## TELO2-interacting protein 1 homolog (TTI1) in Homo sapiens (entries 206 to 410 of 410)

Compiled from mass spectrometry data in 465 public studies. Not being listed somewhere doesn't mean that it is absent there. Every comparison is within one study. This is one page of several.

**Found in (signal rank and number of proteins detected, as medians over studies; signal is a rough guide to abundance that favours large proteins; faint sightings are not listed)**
  OVCAR-3 cells | rank 4100 of 8700 (2 studies, 3500 to 4800)
  DU145 cells | rank 3400 of 6000 (1 study)
  KM12SM cells | rank 3600 of 6700 (1 study)
  U251 cells | rank 3600 of 6600 (2 studies, 3600 to 3700)
  KURAMOCHI cells | rank 3200 of 5100 (1 study)
  SKOV3-IP1 cells | rank 3500 of 6300 (1 study)
  GP2d cells | rank 3500 of 6200 (1 study)
  COR-L24 cells | rank 4100 of 8500 (1 study)
  22Rv1 cells | rank 3600 of 6300 (4 studies, 2200 to 4100)
  A549 cells (Homo sapiens with Influenza A virus) | rank 3800 of 7100 (4 studies, 2700 to 5000)
  ERα-CALUX cells | rank 3100 of 4700 (1 study)
  DLD-1 cells | rank 4300 of 8900 (3 studies, 3500 to 5100)
  OVSAHO cells | rank 3200 of 5000 (1 study)
  Hs 578T cells | rank 3400 of 5800 (1 study)
  LNCaP AI cells | rank 3700 of 6700 (1 study)
  T-REx-293 cells | rank 4300 of 8900 (1 study)
  QBI-293 cells | rank 3800 of 7000 (1 study)
  HEK293 cells | rank 3900 of 7100 (19 studies, middle half 3300 to 4200)
  MCF10A cells | rank 3900 of 7300 (4 studies, 2700 to 4500)
  prostate cancer cells | rank 4500 of 9600 (1 study)
  DKFZ-BT66 cells | rank 3500 of 5700 (1 study)
  HepG2 cells | rank 4100 of 7800 (12 studies, middle half 3300 to 4600)
  induced neurons | rank 4000 of 7600 (3 studies, 3500 to 4300)
  THP-1 macrophages | rank 3700 of 6300 (2 studies, 3300 to 4100)
  TIG-3 cells | rank 3800 of 6700 (1 study)
  liver endothelial cells | rank 4300 of 8400 (1 study)
  HCT-15 cells | rank 3400 of 5400 (1 study)
  HEK293 Flp-In cells | rank 4300 of 8400 (1 study)
  DKFZ-BT40 cells | rank 3500 of 5600 (1 study)
  MCF7 and T47D cells | rank 4100 of 7400 (1 study)
  THP-1 macrophages (Homo sapiens with Vaccinia virus) | rank 4000 of 7200 (1 study)
  fibroblasts | rank 4100 of 7600 (1 study)
  SK-N-BE(2) cells | rank 3800 of 6600 (2 studies, 3800 to 3900)
  MV4-11 cells | rank 4100 of 7400 (3 studies, 1600 to 4200)
  BT-549 cells | rank 4000 of 7200 (2 studies, 3800 to 4200)
  cancer cell lines | rank 3800 of 6600 (1 study)
  hTERT RPE-1 cells | rank 4200 of 7800 (2 studies)
  Flp-In T-REx 293 cells | rank 4300 of 8300 (1 study)
  KM12C cells | rank 3900 of 6800 (1 study)
  Huh1 cells | rank 3700 of 5900 (2 studies, 1900 to 5400)
  Huh7 cells | rank 4200 of 7600 (7 studies, 1700 to 5400)
  Huh7 cells (Homo sapiens with SARS coronavirus) | rank 3900 of 6500 (1 study)
  mesangial cells | rank 4000 of 6800 (1 study)
  Huh7 cells (Homo sapiens with Severe acute respiratory syndrome coronavirus 2) | rank 4200 of 7600 (1 study)
  PANC-1 cells | rank 4300 of 7800 (1 study)
  SW620 cells | rank 4000 of 6800 (3 studies, 3800 to 5100)
  HUVEC | rank 4500 of 8500 (3 studies, 3800 to 5200)
  EBC-1 cells | rank 4100 of 7100 (1 study)
  NB1 cells | rank 4500 of 8300 (2 studies, 4400 to 4600)
  dermal microvascular endothelial cells | rank 4000 of 6700 (2 studies, 3700 to 4300)
  THP-1 cells (Homo sapiens with Semliki Forest virus) | rank 3400 of 4900 (1 study)
  293T cells | rank 4300 of 7600 (1 study)
  patient-derived tumoroids | rank 4000 of 6600 (1 study)
  SW1463 cells | rank 4600 of 8600 (1 study)
  293T cells (Homo sapiens with Severe acute respiratory syndrome coronavirus 2) | rank 4300 of 7600 (1 study)
  LNCaP cells | rank 4700 of 8800 (1 study)
  PEO1 cells | rank 4000 of 6300 (1 study)
  HEL cells | rank 3700 of 5500 (1 study)
  SU.86.86 cells | rank 4500 of 7900 (1 study)
  KYSE-270 cells | rank 4600 of 8300 (1 study)
  iPSC-derived myoblasts | rank 3800 of 5700 (1 study)
  EA.hy926 cells | rank 4500 of 7900 (2 studies)
  A-498 cells | rank 4300 of 7400 (1 study)
  RCC4 cells | rank 4100 of 6300 (1 study)
  pluripotent stem cells | rank 3800 of 5600 (1 study)
  Panc 10.05 cells | rank 3800 of 5500 (1 study)
  cerebral organoids | rank 4400 of 7200 (2 studies, 3900 to 4900)
  BT-474 cells | rank 4100 of 6100 (3 studies, 3400 to 4800)
  HFFF2 cells | rank 4300 of 6700 (1 study)
  iPSC-derived astrocytes (Homo sapiens with JC polyomavirus) | rank 4500 of 7600 (1 study)
  K029A cells | rank 4300 of 6600 (1 study)
  sperm | rank 4300 of 6800 (2 studies, 3400 to 5200)
  glioblastoma cells | rank 4400 of 7200 (3 studies, 2400 to 5300)
  MDA-MB-468 cells | rank 4300 of 6700 (3 studies, 3300 to 4400)
  fibroblasts (Homo sapiens with human cytomegalovirus) | rank 4300 of 6600 (1 study)
  synovial fibroblasts | rank 4100 of 6000 (1 study)
  HPAC cells | rank 4200 of 6100 (1 study)
  renal proximal tubular epithelial cells | rank 4300 of 6400 (1 study)
  TT cells | rank 4800 of 8100 (1 study)
  lentoid bodies | rank 5000 of 8700 (1 study)
  renal proximal tubular epithelial cells (Homo sapiens with BK polyomavirus) | rank 4400 of 6400 (1 study)
  kidney tubular epithelial cells | rank 5200 of 9200 (1 study)
  placenta barrier model | rank 4600 of 7000 (1 study)
  endothelial colony forming cells | rank 5100 of 8300 (1 study)
  iPSC-derived dopaminergic neurons | rank 5200 of 8800 (1 study)
  embryoid bodies | rank 4700 of 7200 (1 study)
  retinal pigment epithelium | rank 4700 of 7100 (1 study)
  BE(2)-C cells | rank 4900 of 7400 (1 study)
  SEM cells | rank 5100 of 8100 (1 study)
  BT-20 cells | rank 5100 of 8100 (1 study)
  AsPC-1 cells | rank 4600 of 6700 (1 study)
  medulloblastoma | rank 5000 of 7700 (2 studies, 4700 to 5300)
  lung | rank 5400 of 8800 (1 study)
  iPSC-derived neural cells | rank 5300 of 8300 (1 study)
  medulloblastoma tumor | rank 5300 of 8300 (1 study)
  gastric cancer cell lines | rank 5100 of 7500 (1 study)
  IMR-90 cells | rank 5200 of 7500 (1 study)
  colon organoids | rank 5200 of 7500 (1 study)

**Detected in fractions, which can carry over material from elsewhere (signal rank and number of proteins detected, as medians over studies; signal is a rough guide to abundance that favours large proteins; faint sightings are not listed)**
  SHEP21N cells, membranes | rank 540 of 3200 (1 study)
  Huh7 cells, cytoplasm | rank 1500 of 5700 (1 study)
  metastatic melanoma tissue, extracellular vesicles | rank 1700 of 6000 (1 study)

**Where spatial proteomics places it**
  cytosol | NCI-H2009 cells, NCI-H727 cells, HEK293 cells, SGBS preadipocytes
  cytosol, including cytoskeleton | HCC827 cells, MCF7 cells, NCI-H322 cells
  nucleus (UniProt gives cytoplasm) | U2OS cells, CFBE41o- cells

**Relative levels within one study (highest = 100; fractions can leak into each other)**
  RKO cells 100, induced pluripotent stem cells 46, HT-29 cells 20
  embryonic stem cells 100, embryoid bodies 92, foreskin fibroblasts 57
  PL-21 cells 100, HL-60 cells 95, KG-1 cells 94, ME-1 cells 88, down to MM1 cells 20
  A375 cells 100, SK-MEL-3 cells 71, SK-MEL-1 cells 70, SH-4 cells 62, down to G-361 cells 45
  Jurkat cells 100, SK-N-AS cells 97, CAL-33 cells 82, HEK293T cells 46
  HCT116 cells 100, U2OS cells 82, HEK293T cells 56, RPE1 cells 52
  SK-MEL-2 cells 100, SK-MEL-147 cells 95, Jurkat cells 85, BLM cells 80, down to MCF7 cells 46
  SW1990 cells 100, MIA PaCa-2 cells 48, Panc 10.05 cells 37, HPAC cells 33, down to PANC-1 cells 18
  fractions of neural stem cells: cytosol 100, whole 84, nucleus 44
  K562 cells 100, NOMO-1 cells 73, MOLM-16 cells 46
  fractions of MDA-MB-231 cells: blebbisomes 100, small extracellular vesicles 65, motile vesicles 53, large extracellular vesicles 17

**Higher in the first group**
  adrenocortical tumour vs normal adrenal tissue, in adrenal gland tissue from children: 1.6× (n=32)
  EBV infection (2 days) vs uninfected, in primary B cells isolated from human peripheral blood and cultured: 1.4× (n=3)
  EBV infection (4 days) vs uninfected, in primary B cells isolated from human peripheral blood and cultured: 2.2× (n=3)
  EBV infection (7 days) vs uninfected, in primary B cells isolated from human peripheral blood and cultured: 1.6× (n=3)
  EBV infection (14 days) vs uninfected, in primary B cells isolated from human peripheral blood and cultured: 1.7× (n=3)
  EBV infection (28 days) vs uninfected, in primary B cells isolated from human peripheral blood and cultured: 1.5× (n=3)
  iPSC 201B7 vs parental dermal fibroblasts, in human induced pluripotent stem cells 201B7 vs human dermal fibroblasts HDF1388 in culture: 4.1× (n=3)
  passage 0 vs day 17 of differentiation, in human induced pluripotent stem cells differentiated into keratinocytes in culture: 1.6× (n=5)
  chronic BRAF-inhibitor resistant vs parental, both DMSO-treated, in human K029A melanoma cells: 2× (n=3)
  imatinib-resistant ImR vs parental K562, both drug-free, in human K562 chronic myeloid leukemia cells and their imatinib-resistant derivative ImR: 1.6× (n=4)
  large cell neuroendocrine carcinoma vs adenocarcinoma, in early-stage non-small cell lung cancer tumours: 1.5× (n=10)
  48 h after enzymatic dissociation vs undissociated monolayer, in human induced pluripotent stem cell-derived retinal pigment epithelium monolayers: 1.3× (n=3)

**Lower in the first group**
  PR8 wild-type influenza A virus infection vs mock, in human A549 cells: 1.6× (n=6)
  differentiated cells vs stem cells, in differentiated epithelial cells of human colon organoids grown in vitro vs stem cells of human colon organoids grown in vitro: 1.5× (n=3)
  cortical organoids (IDMA medium) vs undifferentiated iPSCs, in 10-week cortical organoids differentiated from human induced pluripotent stem cells vs human induced pluripotent stem cells (UCLiOO017-A-1 line): 21× (n=3)
  cortical organoids (BrainPhys medium) vs undifferentiated iPSCs, in 10-week cortical organoids differentiated from human induced pluripotent stem cells vs human induced pluripotent stem cells (UCLiOO017-A-1 line): 14× (n=3)
  LIN28B siRNA vs non-targeting control siRNA, in human Daoy medulloblastoma cells: 1.7× (n=3)
  polychromatophilic stage vs late basophilic stage, in FACS-sorted erythroid cells from in vitro differentiation of human CD34+ hematopoietic stem and progenitor cells: 1.5× (n=4)
  gefitinib-resistant HCC827/GR vs parental HCC827, in human HCC827 lung adenocarcinoma cells: 2.9× (n=3)
  narciclasine (24 h) vs DMSO, in human HMC3 microglial cells: 1.8× (n=3)
  miR-940 overexpression vs control pre-miR transfection, in human HT-1080 fibrosarcoma cells: 2.1× (n=4)
  Inflachromene (5 days) vs untreated, in proliferative early-passage human IMR90 lung fibroblasts: 1.7× (n=3)
  DMAG-17 (3 days) vs untreated, in proliferative early-passage human IMR90 lung fibroblasts: 2.3× (n=3)
  serum starvation (0.01% FBS, 1 day) vs complete medium, in proliferative early-passage human IMR90 lung fibroblasts: 1.5× (n=3)
  induced hepatocytes vs iPSCs, both control, in induced hepatocytes differentiated from human iPSCs in culture vs human induced pluripotent stem cells: quantified only in iPSC control (n=5)
  Ngn2-induced neurons (18 days) vs hiPSCs, in human hiPSC-derived Ngn2-induced neurons vs human hiPSCs: 2.4× (n=2)
  day 8 vs day 0 of neuronal differentiation, in H9 human embryonic stem cells differentiating into induced neurons by NGN2 induction: 1.6× (n=2)
  day 10 vs day 0 of neuronal differentiation, in H9 human embryonic stem cells differentiating into induced neurons by NGN2 induction: 1.7× (n=2)
  day 12 vs day 0 of neuronal differentiation, in H9 human embryonic stem cells differentiating into induced neurons by NGN2 induction: 1.6× (n=2)
  day 7 of neuronal induction vs undifferentiated iPSCs, in human iPSC-derived cells carrying doxycycline-inducible NGN2, cultured feeder-free: 1.8× (n=3)
  day 14 of neuronal induction vs undifferentiated iPSCs, in human iPSC-derived cells carrying doxycycline-inducible NGN2, cultured feeder-free: 1.6× (n=3)
  iPSC-derived endothelial cells (day 21) vs undifferentiated iPSCs, in human iPSC-derived endothelial cells vs human induced pluripotent stem cells: 3.5× (n=3)
  day 17 of differentiation vs day 0, in human induced pluripotent stem cells differentiated into keratinocytes in culture: 2.7× (n=5)
  day 7 of neuronal differentiation vs undifferentiated iPSCs, in human KOLF2.1J iPSCs differentiated into neurons in culture: 3.3× (n=5)
  day 10 of neuronal differentiation vs undifferentiated iPSCs, in human KOLF2.1J iPSCs differentiated into neurons in culture: 3.5× (n=5)
  day 14 of neuronal differentiation vs undifferentiated iPSCs, in human KOLF2.1J iPSCs differentiated into neurons in culture: 4.4× (n=5)
  day 21 of neuronal differentiation vs undifferentiated iPSCs, in human KOLF2.1J iPSCs differentiated into neurons in culture: 4.2× (n=5)
  day 28 of neuronal differentiation vs undifferentiated iPSCs, in human KOLF2.1J iPSCs differentiated into neurons in culture: 5.3× (n=5)
  day 4 of differentiation vs day 0 iPSCs, in human Ff-I01 iPSCs differentiated into hepatocyte-like cells in 2D culture: 1.8× (n=2)
  day 7 of differentiation vs day 0 iPSCs, in human Ff-I01 iPSCs differentiated into hepatocyte-like cells in 2D culture: 2.9× (n=3)
  day 9 of differentiation vs day 0 iPSCs, in human Ff-I01 iPSCs differentiated into hepatocyte-like cells in 2D culture: 2.7× (n=3)
  day 11 of differentiation vs day 0 iPSCs, in human Ff-I01 iPSCs differentiated into hepatocyte-like cells in 2D culture: 2.9× (n=3); this study has 3 more such comparisons
  basal-out suspension culture vs Matrigel culture, both in differentiation medium for 6 days, in human jejunal enteroids derived from adult stem cells: 2.5× (n=4)
  apical-out suspension culture vs Matrigel culture, both in differentiation medium for 6 days, in human jejunal enteroids derived from adult stem cells: 14× (n=4)
  PMA vs untreated, in SNORD91A-inactivated cells, in human K562 cells with SNORD91A gene inactivated: 1.8× (n=4)
  differentiation day 2 (48 h) vs proliferating myoblasts (day -1), in immortalized human KM155C25 skeletal muscle satellite cells: 1.4× (n=3)
  differentiation day 3 (72 h) vs proliferating myoblasts (day -1), in immortalized human KM155C25 skeletal muscle satellite cells: 1.3× (n=3)
  differentiation day 4 (96 h) vs proliferating myoblasts (day -1), in immortalized human KM155C25 skeletal muscle satellite cells: 1.4× (n=3)
  LNCaP prostate cancer cells vs benign RWPE-1 cells, both in MEM, in human LNCaP prostate cancer cells vs human RWPE-1 benign prostate epithelial cells: 1.8× (n=3)
  compound T (48 h) vs DMSO, in human LNCaP cells: 1.6× (n=3)
  tamoxifen-resistant (TAMR) vs parental, both serum-starved and unstimulated, in human MCF7 breast cancer cells: 1.5× (n=3)
  doxycycline-induced CDS2 knockout vs DMSO vehicle, in human OMM2.5 uveal melanoma cells expressing Cas9 with a doxycycline-inducible CDS2 sgRNA: 1.3× (n=3)
  BCL2 inhibitor (72 h) vs DMSO, in human high-grade serous ovarian cancer cells: 3.7× (n=3)
  day 59 duct-like organoids vs day 13 pancreatic progenitors, in pancreatic cells differentiated in vitro from human embryonic stem cell line HUES8: 1.3× (n=3)
  5 uM brequinar (7 days) vs DMSO, in human PaTu-8902 pancreatic cancer cells: 1.4× (n=3)
  compound T (48 h) vs DMSO, in human PC3 cells: 1.6× (n=3)
  day 3 vs day 0 of neuronal induction, 2D culture, in human ReNcell neural stem cells differentiated into neurons: 1.9× (n=2)
  day 8 vs day 0 of neuronal induction, 2D culture, in human ReNcell neural stem cells differentiated into neurons: 2.4× (n=2)
  day 18 vs day 0 of neuronal induction, 2D culture, in human ReNcell neural stem cells differentiated into neurons: 2.2× (n=2)
  day 8 vs day 0 of neuronal induction, 3D culture, in human ReNcell neural stem cells differentiated into neurons: 1.5× (n=2)
  10 µM TBBPA vs DMSO (8 days), in in vitro differentiated human SGBS adipocytes: 1.7× (n=4)
  retinoic acid (7 days) vs vehicle, in human SH-SY5Y neuroblastoma cells: 2.1× (n=3)
  FT671 vs DMSO, undifferentiated, in human SH-SY5Y neuroblastoma cells: 2× (n=3)
  retinoic acid then retinoic acid plus TPA in 10% FBS for 6 days vs undifferentiated, in human SH-SY5Y neuroblastoma cells: 2× (n=3)
  differentiation for 10 days vs undifferentiated, wild type, in human SH-SY5Y neuroblastoma cells: 1.8× (n=3)
  FB23-2 (8 µM, 24 h) vs DMSO, in patient-derived SU-DIPGXIII diffuse midline glioma cells: 1.9× (n=3)
  TA shRNA knockdown vs no knockdown, both with doxycycline for 9 days, in human WaGa Merkel cell carcinoma cells: 1.7× (n=3)
  TA shRNA knockdown vs wild type (10 days), in human WaGa Merkel cell carcinoma cells: 1.8× (n=3)
  aging vs control, in human WI-38 fibroblast cells: 1.5×

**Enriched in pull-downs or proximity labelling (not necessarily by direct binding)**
  FLAG-SPSB1 pull-down vs empty vector pull-down, in anti-FLAG pull-downs from human 293FT cells: quantified only in SPSB1 bait (n=4)
  V5-FFAR2 pull-down vs V5-EGFP pull-down, both after IFNα, in anti-V5 pull-downs from human A549 cells expressing doxycycline-induced V5-tagged proteins: quantified only in FFAR2 IFN (n=3)
  StcE E447D pull-down vs unenriched lysate, in StcE E447D mucin pull-downs from human Capan-2 pancreatic cancer cell lysate vs human Capan-2 pancreatic cancer cell lysate: 14× (n=3)
  wild-type (2 h) CK1α pull-down vs CK1α knockout, in anti-CK1α immunoprecipitates from human cultured cells: 2.1× (n=4)
  PIH1D1 BioID vs EGFP BioID, with FBS, in streptavidin pull-downs of BioID-labelled proteins from human Flp-In T-REx 293 cells: 3.1× (n=3)
  PIH1D1 BioID vs EGFP BioID, starvation, in streptavidin pull-downs of BioID-labelled proteins from human Flp-In T-REx 293 cells: 3.6× (n=3)
  GFP-TRIB3 pull-down vs GFP alone, in anti-GFP pull-downs from human HEK293T cells transiently expressing GFP-fusion proteins: quantified only in TRIB3 WT (n=3)
  GFP-TRIB3 N-terminal deletion pull-down vs GFP alone, in anti-GFP pull-downs from human HEK293T cells transiently expressing GFP-fusion proteins: quantified only in TRIB3 dN (n=3)
  GFP-TRIB3 C-terminal deletion pull-down vs GFP alone, in anti-GFP pull-downs from human HEK293T cells transiently expressing GFP-fusion proteins: quantified only in TRIB3 dC (n=3)
  Af1521 beads vs empty beads, with wild-type PARP14 expressed, in Af1521 macrodomain pull-downs from human HEK293T cells expressing YFP-PARP14 vs empty control-bead pull-downs from human HEK293T cells expressing YFP-PARP14: quantified only in WT Af1521 (n=5, technical repeats)
  POU5F1B-HA pull-down vs GFP control, in anti-HA pull-downs from human HT29 colorectal cancer cells with doxycycline-induced transgene: 2.8× (n=3)
  Flag-UBL3 pull-down vs Flag empty vector, in anti-FLAG pull-downs from human MDA-MB-231 cells: quantified only in Flag-UBL3 (n=3)
  Flag-UBL3 pull-down vs Flag-UBL3 C113/114A mutant pull-down, in anti-FLAG pull-downs from human MDA-MB-231 cells: quantified only in Flag-UBL3 (n=3)
  SLAP-Flag pull-down vs control pull-down, in anti-Flag pull-downs from human SW620 colorectal cancer cells: 3.9× (n=3)

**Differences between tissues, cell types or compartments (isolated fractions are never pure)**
  nucleus vs cytosol, resting cells, in Homo sapiens CD4+ T cells: 2.1× lower (n=3)
  membrane/organelle fraction vs cytosol, resting cells, in Homo sapiens CD4+ T cells: 2.1× lower (n=3)
  foreskin fibroblasts vs H9 embryonic stem cells, in Homo sapiens: 1.7× lower (n=3)
  nuclear fraction vs cytoplasmic fraction, in Homo sapiens HEK293F cells: 2.4× lower (n=4)
  nucleus vs whole cell input, in human neural stem cells: 1.9× lower (n=4)
  nucleus vs cytosol, in human neural stem cells: 2.3× lower (n=4)
  RKO cells vs iPSCs, in Homo sapiens: 2.2× higher (n=3)